== Valerian root extract and the proteome of human BeWo b30 placental cells ==

Valerian (Valeriana officinalis) root is used as a sedative herbal remedy, including by some pregnant women, though safety data in pregnancy are lacking. Human BeWo b30 choriocarcinoma cells, a placental trophoblast model, were exposed for 48 h to 30 µg/ml of a hydroalcoholic valerian root extract and compared with cells given the DMSO vehicle alone.

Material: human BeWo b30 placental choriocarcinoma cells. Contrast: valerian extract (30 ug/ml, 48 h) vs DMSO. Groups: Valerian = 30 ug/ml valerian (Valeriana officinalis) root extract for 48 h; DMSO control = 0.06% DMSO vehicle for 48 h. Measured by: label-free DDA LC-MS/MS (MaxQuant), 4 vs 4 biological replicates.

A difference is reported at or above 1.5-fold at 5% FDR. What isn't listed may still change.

Of 3334 proteins compared, 1 was higher and none lower in “Valerian” than in “DMSO control”.

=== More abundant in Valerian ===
- ANP32B — 6×

The acidic leucine-rich nuclear phosphoprotein ANP32B was about six-fold higher after the extract; ANP32B is a histone chaperone involved in chromatin and transcription regulation. Overall the extract left the proteome of these cells largely unchanged.